**Oxysterol-binding protein-related protein 9 (OSBPL9) in Homo sapiens (entries 1 to 295 of 591)**

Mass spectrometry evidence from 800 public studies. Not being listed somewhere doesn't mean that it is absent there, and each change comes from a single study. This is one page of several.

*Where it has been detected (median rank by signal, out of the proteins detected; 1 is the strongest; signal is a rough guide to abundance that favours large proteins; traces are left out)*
  EGI-1 cells — rank 980 of 5800 (1 study)
  HLE-B3 cells — rank 1100 of 4600 (1 study)
  low-grade serous ovarian cancer cells — rank 970 of 3400 (1 study)
  OECM-1 cells — rank 1400 of 6700 (1 study)
  glioma stem cells — rank 1500 of 7000 (3 studies, 1000 to 2700)
  soleus muscle — rank 1300 of 4700 (2 studies, 440 to 2100)
  HMy2.C1R cells — rank 1600 of 7700 (1 study)
  BxPC-3 cells — rank 1100 of 3400 (2 studies)
  MNT-1 cells — rank 1500 of 5800 (2 studies, 1200 to 1700)
  NCI-H1568 cells — rank 1600 of 7200 (1 study)
  tonsil — rank 1400 of 5000 (1 study)
  MD55A3 cells — rank 1700 of 7700 (1 study)
  1321N1 cells — rank 2100 of 11000 (1 study)
  MDA-MB-468 cells — rank 1600 of 5600 (5 studies, 1300 to 2200)
  RCC4 cells — rank 1700 of 6300 (1 study)
  SCaBER cells — rank 1600 of 5400 (1 study)
  placenta barrier model — rank 1800 of 7000 (1 study)
  JHOC-5 cells — rank 1800 of 6900 (2 studies, 1300 to 2200)
  Ewing sarcoma xenograft tumors (Homo sapiens with Mus musculus) — rank 1600 of 5600 (1 study)
  iPSC-derived endothelial cells — rank 1800 of 6700 (1 study)
  cultured breast cell line — rank 1800 of 6900 (1 study)
  NALM-6 cells — rank 2000 of 8100 (1 study)
  embryoid bodies — rank 1800 of 7200 (1 study)
  choroid plexus organoids — rank 1700 of 6300 (1 study)
  induced hepatocytes — rank 1700 of 5900 (1 study)
  GSC456 glioblastoma stem cells — rank 1800 of 7000 (1 study)
  HUVEC-CS cells — rank 1700 of 5900 (1 study)
  U-87 MG cells — rank 2000 of 7900 (2 studies, 1200 to 2700)
  HFFF-TERT fibroblasts (Homo sapiens with human cytomegalovirus) — rank 1700 of 5800 (1 study)
  MEG-01 cells — rank 1900 of 7300 (2 studies, 1800 to 2100)
  bronchial epithelial cells (Homo sapiens with Severe acute respiratory syndrome-related coronavirus) — rank 1700 of 5400 (1 study)
  endothelial cells — rank 1500 of 4300 (1 study)
  HEK293 Flp-In cells — rank 2100 of 8400 (1 study)
  SaOS-2 cells — rank 1700 of 5400 (2 studies, 1100 to 2200)
  Flp-In 293 cells — rank 2000 of 7700 (1 study)
  lung microvascular endothelial cells — rank 1600 of 4600 (1 study)
  bronchial epithelial cells — rank 1700 of 5500 (1 study)
  LM2 cells — rank 2000 of 7400 (1 study)
  proximal tubular epithelial cells — rank 1900 of 6400 (1 study)
  T-ALL cells — rank 2000 of 7500 (1 study)
  KM12 cells — rank 1700 of 5500 (2 studies, 1600 to 1900)
  UM-UC-3 cells — rank 1500 of 4100 (2 studies, 1200 to 1800)
  organotypic epidermis — rank 1900 of 6700 (1 study)
  Flp-In T-REx 293 cells — rank 2200 of 8300 (1 study)
  glioblastoma cells — rank 2000 of 6800 (4 studies, 1400 to 2400)
  bronchial epithelial cells (Homo sapiens with Severe acute respiratory syndrome coronavirus 2) — rank 1800 of 5400 (1 study)
  OV81.2 cells — rank 2100 of 7200 (1 study)
  BT-20 cells — rank 1900 of 6000 (2 studies, 1800 to 2000)
  osteosarcoma cells — rank 2100 of 7100 (1 study)
  BT40 cells — rank 1700 of 4600 (1 study)
  143B cells — rank 1700 of 4500 (1 study)
  Huh7 cells (Homo sapiens with MERS coronavirus) — rank 2000 of 6900 (1 study)
  U2OS cells — rank 1800 of 5400 (17 studies, middle half 1700 to 2300)
  K029A cells — rank 2000 of 6600 (1 study)
  valve interstitial cells — rank 2200 of 7600 (1 study)
  OVCAR-8 cells — rank 2000 of 6300 (2 studies, 1600 to 2400)
  SK-MEL-28 cells — rank 2600 of 11000 (1 study)
  U251 cells — rank 1800 of 5400 (3 studies, 960 to 3500)
  K562 cells — rank 2000 of 6200 (20 studies, middle half 1600 to 2400)
  HPAF-II cells — rank 1800 of 4900 (1 study)
  epithelial cells — rank 1300 of 2900 (1 study)
  retinal pigment epithelium — rank 2100 of 7100 (1 study)
  AC16 cells — rank 2000 of 6500 (2 studies, 1800 to 2300)
  T24 cells — rank 2200 of 7700 (2 studies, 1900 to 2600)
  limbal epithelial stem cells — rank 1600 of 4100 (1 study)
  metastatic pancreatic ductal adenocarcinoma tumor — rank 2100 of 7000 (1 study)
  GAMG cells — rank 2100 of 7000 (2 studies, 1800 to 2400)
  HMC3 cells — rank 2300 of 8100 (2 studies, 2200 to 2500)
  NCH82 cells — rank 1300 of 2600 (1 study)
  OVCAR-3 cells — rank 2400 of 8700 (2 studies, 2100 to 2700)
  hTERT RPE-1 cells — rank 2200 of 7100 (3 studies, 1600 to 2400)
  pancreatic stellate cells — rank 1700 of 4200 (1 study)
  BT-549 cells — rank 2200 of 7000 (3 studies, 1600 to 2500)
  skin-derived mast cells — rank 1700 of 4100 (1 study)
  A-498 cells — rank 1900 of 5300 (2 studies, 1900 to 2000)
  head and neck squamous cell carcinoma tumor — rank 2500 of 9200 (1 study)
  cultured adipocytes — rank 2000 of 6000 (1 study)
  iPSC-derived macrophages — rank 1900 of 5300 (3 studies, 1900 to 3600)
  T-REx-293 cells — rank 2200 of 7100 (2 studies, 1600 to 2800)
  adrenal gland — rank 2200 of 6900 (2 studies, 1700 to 2700)
  colon cancer cells — rank 2100 of 6100 (1 study)
  iPSC-derived neuronal cells — rank 2300 of 7600 (1 study)
  giant cell tumor of bone cells — rank 2200 of 7000 (1 study)
  ACH-3P cells — rank 1400 of 2600 (1 study)
  ARPE-19 cells — rank 2400 of 8300 (1 study)
  articular chondrocytes — rank 2300 of 7200 (1 study)
  SW1710 cells — rank 1400 of 2500 (1 study)
  coronary artery endothelial cells — rank 1900 of 4700 (3 studies, 1800 to 2000)
  iPSC-derived cardiomyocyte differentiation culture — rank 1800 of 4400 (1 study)
  Huh7 cells (Homo sapiens with SARS coronavirus) — rank 2200 of 6500 (1 study)
  A673 cells — rank 2100 of 5900 (2 studies, 1900 to 2300)
  HCCLM3 cells — rank 2100 of 5800 (1 study)
  CHLA-266 cells — rank 1400 of 2700 (1 study)
  SK-MEL-239 cells — rank 1900 of 4700 (1 study)
  glioblastoma stem cells — rank 1600 of 3400 (1 study)
  kidney cortex — rank 2200 of 6200 (1 study)
  induced neurons — rank 2300 of 6700 (4 studies, 2100 to 3100)
  foreskin fibroblasts — rank 2400 of 7200 (1 study)
  BeWo b30 cells — rank 1800 of 4000 (1 study)
  skin organoid epidermis — rank 2400 of 7100 (1 study)
  induced pluripotent stem cells — rank 2500 of 7800 (13 studies, middle half 2200 to 3000)
  Huh1 cells — rank 2100 of 5900 (2 studies, 1700 to 2600)
  pancreatic cancer cells — rank 2400 of 7000 (2 studies, 2200 to 2500)
  HK-2 cells (Homo sapiens with Severe acute respiratory syndrome coronavirus 2) — rank 1900 of 4300 (1 study)
  NCI-H292 cells — rank 2200 of 6000 (1 study)
  NCI-H660 cells — rank 2800 of 9500 (1 study)
  Burkitt lymphoma tumor — rank 2000 of 4900 (1 study)
  RPMI-8226 cells — rank 2300 of 6200 (2 studies, 2200 to 2400)
  bone marrow mesenchymal stem cells — rank 2400 of 7100 (1 study)
  NT2-D1 cells — rank 2000 of 4800 (1 study)
  blood outgrowth endothelial cells — rank 2600 of 8300 (1 study)
  PSN1 cells — rank 2700 of 8900 (1 study)
  LPS141 cells — rank 2400 of 6600 (1 study)
  2-cell embryo — rank 2300 of 6100 (1 study)
  synovial membrane — rank 2400 of 7000 (1 study)
  WM239A cells — rank 2500 of 7200 (1 study)
  pancreatic duct-like organoids — rank 2100 of 5000 (2 studies, 1900 to 2200)
  LS180 cells — rank 3000 of 11000 (1 study)
  osteoblasts — rank 2500 of 7100 (1 study)
  brain endothelial cells — rank 2700 of 8500 (1 study)
  monocyte-derived macrophages — rank 2200 of 5800 (3 studies, 2100 to 2500)
  intestinal organoid monolayers (Homo sapiens with microbial community) — rank 2300 of 6300 (1 study)
  middle temporal gyrus — rank 1700 of 3200 (1 study)
  Ewing sarcoma cells — rank 2500 of 7300 (1 study)
  blastocyst — rank 2200 of 5800 (1 study)
  A431 cells — rank 2600 of 7900 (3 studies, 2300 to 2800)
  cardiac endothelial cells — rank 2700 of 8400 (1 study)
  H460 cells — rank 2400 of 6500 (1 study)
  Jurkat cells — rank 2400 of 6700 (12 studies, middle half 2200 to 3300)
  lung endothelial cells — rank 2700 of 8500 (1 study)
  C-28/I2 cells — rank 1800 of 3800 (1 study)
  HUVEC — rank 2400 of 6500 (5 studies, 2000 to 2800)
  microglia — rank 2500 of 7200 (1 study)
  luminal progenitor cells — rank 2300 of 5800 (1 study)
  MRC-5 cells — rank 2300 of 5900 (1 study)
  dermal microvascular endothelial cells — rank 2500 of 6700 (2 studies, 2300 to 2600)
  H441 cells — rank 2600 of 7700 (2 studies, 2600 to 2700)
  BT-474 cells — rank 2300 of 5800 (4 studies, 2000 to 2700)
  HAP1 cells — rank 2500 of 7100 (11 studies, middle half 2000 to 3100)
  HPAC cells — rank 2400 of 6100 (1 study)
  RC-K8 cells — rank 2700 of 7800 (1 study)
  SKOV3-IP1 cells — rank 2400 of 6300 (1 study)
  HEK293 cells — rank 2500 of 6600 (39 studies, middle half 2100 to 2900)
  B cells — rank 2100 of 4900 (2 studies, 1200 to 3000)
  MIA PaCa-2 cells — rank 2400 of 6100 (8 studies, middle half 2000 to 2900)
  SNU-C5 cells (Homo sapiens with Escherichia coli) — rank 2900 of 9100 (1 study)
  A549-hACE2 cells — rank 2500 of 6700 (1 study)
  HPNE cells — rank 2100 of 4900 (1 study)
  MRC-5 cells (Homo sapiens with Simian adenovirus Y25 with Severe acute respiratory syndrome coronavirus 2) — rank 2300 of 5900 (1 study)
  iPSC-derived neural cells — rank 2800 of 8300 (1 study)
  internal thoracic artery endothelial cells — rank 1700 of 3000 (1 study)
  substantia nigra — rank 2200 of 5200 (1 study)
  lentoid bodies — rank 2900 of 8700 (1 study)
  Calu-3 cells (Homo sapiens with Severe acute respiratory syndrome coronavirus 2) — rank 2600 of 7400 (4 studies, 2500 to 2800)
  MelJuSo cells — rank 2500 of 6700 (1 study)
  A375 cells — rank 2400 of 6000 (12 studies, middle half 2000 to 2800)
  HEK293T cells — rank 2400 of 5800 (33 studies, middle half 2000 to 2900)
  SNU-387 cells — rank 2500 of 6300 (2 studies, 2200 to 2700)
  HT-29 cells — rank 2800 of 8300 (4 studies, 2100 to 3000)
  451Lu cells — rank 1900 of 4000 (1 study)
  kidney endothelial cells — rank 2900 of 8500 (1 study)
  sensorimotor cortex — rank 1800 of 3200 (1 study)
  skin fibroblasts — rank 2100 of 4500 (5 studies, 2000 to 2700)
  A549-hACE2 cells (Homo sapiens with Severe acute respiratory syndrome coronavirus 2) — rank 2500 of 6700 (1 study)
  liver endothelial cells — rank 2900 of 8400 (1 study)
  SK-MEL-147 cells — rank 2800 of 8000 (1 study)
  KYSE-270 cells — rank 2800 of 8300 (1 study)
  N/TERT keratinocytes — rank 2100 of 4700 (1 study)
  T cells — rank 2000 of 4100 (2 studies, 1100 to 2800)
  ovarian clear cell carcinoma cells — rank 2400 of 6100 (1 study)
  monocytes — rank 1900 of 3900 (1 study)
  Panc 10.05 cells — rank 2300 of 5500 (1 study)
  UMRC-2 cells — rank 1500 of 2400 (1 study)
  iPSC-derived midbrain progenitor cells — rank 2600 of 6700 (1 study)
  kidney tubular epithelial cells — rank 3000 of 9200 (1 study)
  BJ-5ta cells — rank 2500 of 6400 (1 study)
  SNU-C5 cells — rank 2800 of 8000 (1 study)
  pleura — rank 2400 of 5500 (1 study)
  cervical squamous cell carcinoma cells — rank 2500 of 6300 (1 study)
  H9 embryonic stem cells — rank 2200 of 4600 (1 study)
  TIG-3 cells — rank 2600 of 6700 (1 study)
  iPSC-derived astrocytes (Homo sapiens with JC polyomavirus) — rank 2800 of 7600 (1 study)
  dermal fibroblasts — rank 2500 of 6200 (4 studies, 2200 to 2800)
  trophoblast stem cells — rank 2300 of 5200 (2 studies, 1500 to 3100)
  keratinocytes — rank 2100 of 4200 (3 studies, 1800 to 3400)
  H4 cells — rank 2300 of 5100 (1 study)
  MCF10A cells — rank 2700 of 7200 (5 studies, 2000 to 3800)
  COR-L24 cells — rank 3000 of 8500 (1 study)
  colorectal cancer organoids — rank 2600 of 6300 (2 studies, 2000 to 3100)
  aortic smooth muscle cells — rank 2400 of 5300 (1 study)
  DLD-1 cells — rank 2900 of 7800 (4 studies, 1800 to 3000)
  RT-112 cells — rank 1700 of 2600 (1 study)
  stem cell-derived cerebral organoids — rank 2400 of 5600 (1 study)
  embryonic stem cells — rank 2800 of 7200 (5 studies, 1600 to 3700)
  left ventricle — rank 2700 of 6700 (2 studies, 2500 to 2900)
  Caki-2 cells — rank 1900 of 3300 (1 study)
  blood neutrophils — rank 2100 of 4000 (6 studies, 1800 to 2800)
  aortic endothelial cells — rank 2600 of 6100 (2 studies, 2200 to 2900)
  A549 cells — rank 2700 of 6900 (21 studies, middle half 2400 to 3200)
  A549 cells (Homo sapiens with Simian adenovirus Y25 with Severe acute respiratory syndrome coronavirus 2) — rank 2600 of 6400 (1 study)
  DAOY cells — rank 2500 of 5900 (2 studies, 1800 to 3300)
  KM12SM cells — rank 2700 of 6700 (1 study)
  GP2d cells — rank 2600 of 6200 (1 study)
  OKF6/TERT1 cells — rank 2100 of 4100 (1 study)
  Expi293F cells — rank 1900 of 3400 (1 study)
  NCI-H1650 cells — rank 1900 of 3300 (1 study)
  DU145 cells — rank 2600 of 6200 (2 studies, 1800 to 3500)
  MO3.13 cells — rank 1900 of 3200 (1 study)
  kidney — rank 2200 of 4500 (3 studies, 1400 to 2600)
  MEL202 R625G-DEG cells — rank 3000 of 7900 (1 study)
  Hs 578T cells — rank 2500 of 5600 (2 studies, 2400 to 2600)
  SCC13 cells — rank 2200 of 4400 (1 study)
  NLF cells — rank 2000 of 3600 (1 study)
  Panc-1 cells — rank 2700 of 6600 (5 studies, 1700 to 3600)
  SW480 cells — rank 2900 of 7400 (6 studies, 2400 to 3600)
  T47D cells — rank 2500 of 5700 (4 studies, 2100 to 3800)
  VM-Cub-1 cells — rank 1600 of 2400 (1 study)
  femoral artery — rank 2000 of 3600 (1 study)
  HepG2 cells — rank 2800 of 7200 (15 studies, middle half 2100 to 3400)
  A549 cells (Homo sapiens with Human adenovirus C serotype 5) — rank 2500 of 5600 (1 study)
  A2780 cells — rank 2900 of 7600 (2 studies, 2500 to 3300)
  SNU-423 cells — rank 2700 of 6600 (1 study)
  SUM159PT cells — rank 2500 of 5600 (5 studies, 1300 to 3000)
  hESC-derived organoids — rank 2900 of 7200 (1 study)
  MDA-MB-415 cells — rank 2100 of 4000 (1 study)
  HaCaT cells — rank 3100 of 8400 (3 studies, 2700 to 3500)
  mesenchymal stem cells — rank 2800 of 6900 (2 studies, 2500 to 3100)
  Hep3B2.1-7 cells — rank 2800 of 6600 (1 study)
  HEK293A cells — rank 2300 of 4400 (1 study)
  parietal cortex — rank 2100 of 3700 (1 study)
  N/TERT-1 keratinocytes — rank 2800 of 6900 (1 study)
  skin — rank 2400 of 5000 (2 studies, 1600 to 3200)
  SK-MEL-2 cells — rank 2800 of 6600 (1 study)
  CaOV3 cells — rank 2400 of 5000 (1 study)
  coronary artery smooth muscle cells — rank 2200 of 4000 (1 study)
  trophectoderm-like cells — rank 3200 of 8600 (1 study)
  brain — rank 2600 of 5500 (2 studies, 2200 to 2900)
  MCF-7 cells — rank 2600 of 5900 (23 studies, middle half 2100 to 2800)
  HT-1080 cells — rank 2800 of 6600 (2 studies, 2400 to 3200)
  cardiac organoids — rank 2800 of 6600 (1 study)
  ECRF24 cells — rank 2000 of 3300 (1 study)
  neutrophils — rank 2200 of 3900 (2 studies, 1900 to 2500)
  iPS cells — rank 2300 of 4300 (3 studies, 1800 to 2300)
  HEL92.1.7 cells — rank 2600 of 5800 (1 study)
  pericytes — rank 2800 of 6500 (1 study)
  AsPC-1 cells — rank 2500 of 5300 (2 studies, 2400 to 2700)
  1BR3-hTERT cells — rank 3000 of 7400 (1 study)
  Ramos cells — rank 2600 of 5500 (4 studies, 2100 to 2900)
  iPSC-derived myoblasts — rank 2600 of 5700 (1 study)
  QBI-293 cells — rank 2900 of 7000 (1 study)
  PC-3 cells — rank 2900 of 6600 (8 studies, middle half 2200 to 3200)
  cardiac fibroblasts — rank 2200 of 3900 (1 study)
  SK-BR-3 cells — rank 2600 of 5600 (1 study)
  lymphoma cell lines — rank 3400 of 9100 (1 study)
  sperm — rank 2900 of 6800 (2 studies, 2800 to 3000)
  LM3 cells — rank 2600 of 5300 (1 study)
  BLM cells — rank 3100 of 7700 (1 study)
  Caki-1 cells — rank 2100 of 3400 (1 study)
  HCT116 cells — rank 2900 of 6700 (19 studies, middle half 2400 to 3300)
  MM.1S cells — rank 2900 of 6800 (5 studies, 2300 to 3800)
  Calu-3 cells — rank 3100 of 7400 (2 studies, 2800 to 3300)
  ACHN cells — rank 2100 of 3400 (1 study)
  iPSC-derived cardiac cells — rank 2900 of 6800 (1 study)
  kidney tubulointerstitium — rank 2900 of 6800 (1 study)
  bone marrow mesenchymal stromal cells — rank 2500 of 4800 (2 studies, 2300 to 2700)
  JJN-3 cells — rank 3300 of 8400 (1 study)
  peripheral blood mononuclear cells — rank 2800 of 6100 (4 studies, 2700 to 3400)
  colon — rank 2400 of 4600 (2 studies, 1500 to 3300)
  liver sinusoidal endothelial cells — rank 3000 of 6800 (1 study)
  A1847 cells — rank 2400 of 4400 (1 study)
  MDA-MB-231 cells — rank 2700 of 5700 (22 studies, middle half 2500 to 2900)
  H1299 cells — rank 3100 of 7300 (3 studies, 2800 to 3100)
  OCI-Ly1 cells — rank 3200 of 7900 (1 study)
  HFF-1 cells — rank 2700 of 5400 (3 studies, 2300 to 2700)
  SCC-25 cells — rank 2100 of 3300 (1 study)
  NBL-S cells — rank 2300 of 3900 (1 study)
  right atrial appendage — rank 2300 of 3900 (1 study)
  liver spheroids — rank 2800 of 5900 (1 study)
  nasal mucosa — rank 2300 of 4000 (1 study)
  HL-60 cells — rank 2800 of 5600 (2 studies, 2100 to 3400)
  MDA-MB-231-LM2 cells — rank 2800 of 5600 (1 study)
  HFFF2 cells — rank 3000 of 6700 (1 study)
  cerebral organoids — rank 3000 of 6500 (6 studies, 1600 to 4000)
  HFFF-TERT fibroblasts (Homo sapiens with Human betaherpesvirus 5) — rank 3100 of 7000 (2 studies, 2800 to 3400)
  A549 cells (Homo sapiens with Influenza A virus) — rank 3100 of 7100 (4 studies, 2200 to 3500)
  HCT-15 cells — rank 2700 of 5400 (1 study)
  intestinal epithelial cell monolayers — rank 2800 of 5500 (1 study)
  iPSC-derived dopaminergic neurons — rank 3500 of 8800 (1 study)
  urothelial tumoroids — rank 2300 of 3800 (1 study)
  SW1990 cells — rank 3100 of 7000 (1 study)
  KM12C cells — rank 3100 of 6800 (1 study)
  MOLM-13 cells — rank 3300 of 7600 (2 studies, 2900 to 3700)
  SK-N-SH cells (Homo sapiens with Severe acute respiratory syndrome coronavirus 2) — rank 2600 of 4600 (1 study)
  HFFF2 cells (Homo sapiens with Human betaherpesvirus 5) — rank 3100 of 6800 (1 study)
  NCI-H23 cells — rank 2800 of 5400 (2 studies, 1400 to 4200)